tmem223 – Transmembrane protein 223 in Danio rerio

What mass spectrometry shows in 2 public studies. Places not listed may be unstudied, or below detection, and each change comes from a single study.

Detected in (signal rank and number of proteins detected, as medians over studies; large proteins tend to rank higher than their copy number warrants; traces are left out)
  ventricle: rank 2500 of 5000 (1 study)
  atrium: rank 3600 of 5300 (1 study)
  PAC2 cells: rank 4100 of 6400 (1 study)